UBX domain-containing protein 7 (AABR07034438.1) in Rattus norvegicus

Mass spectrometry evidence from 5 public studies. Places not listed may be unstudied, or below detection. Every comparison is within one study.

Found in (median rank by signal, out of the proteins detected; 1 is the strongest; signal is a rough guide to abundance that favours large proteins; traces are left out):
bone marrow mesenchymal stromal cells — rank 2200 of 7300 (1 study)
NR8383 cells — rank 3400 of 6000 (1 study)
glomerulus — rank 3700 of 6200 (1 study)
neurointermediate lobe of pituitary — rank 4000 of 7000 (1 study)

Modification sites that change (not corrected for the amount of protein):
S206 phosphorylation (D3ZCR9): berberine vs untreated [differentiated rat L6 myotubes]: 3.2-fold higher (n=4)
S206 phosphorylation (D3ZCR9): DNP vs untreated [differentiated rat L6 myotubes]: 5.5-fold higher (n=4)
S206 phosphorylation (D3ZCR9): aripiprazole vs untreated [differentiated rat L6 myotubes]: quantified only in aripiprazole (n=4)
S206 phosphorylation (D3ZCR9): thapsigargin vs untreated [differentiated rat L6 myotubes]: 3.1-fold higher (n=4)
S206 phosphorylation (D3ZCR9): hyperosmotic stress vs untreated [differentiated rat L6 myotubes]: 1.9-fold higher (n=3)
S214 phosphorylation (D3ZCR9): berberine vs untreated [differentiated rat L6 myotubes]: 2.7-fold higher (n=4)
S214 phosphorylation (D3ZCR9): DNP vs untreated [differentiated rat L6 myotubes]: 4.4-fold higher (n=4)
S214 phosphorylation (D3ZCR9): aripiprazole vs untreated [differentiated rat L6 myotubes]: quantified only in aripiprazole (n=4)
S214 phosphorylation (D3ZCR9): hyperosmotic stress vs untreated [differentiated rat L6 myotubes]: 2.4-fold higher (n=3)